**RHTO_01240 (50S ribosomal protein l13) in Rhodotorula toruloides**

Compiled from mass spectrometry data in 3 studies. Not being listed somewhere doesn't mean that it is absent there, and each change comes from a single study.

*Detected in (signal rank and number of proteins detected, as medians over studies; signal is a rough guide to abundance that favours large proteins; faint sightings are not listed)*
• cultured cells  #630 of 2800 (3 studies, 320 to 1400)

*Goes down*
• Rhodotorula toruloides CBS 14 cells grown in batch bioreactor cultures under nitrogen limitation; xylose vs glucose as sole carbon source: 1.5× (n=3)
• Rhodotorula toruloides cells grown on xylose in batch bioreactors; 120 h stationary phase vs 48 h exponential phase: 1.9× (n=3)
• Rhodotorula toruloides cells grown on xylose in batch bioreactors; 168 h late stationary phase vs 48 h exponential phase: 1.9× (n=3)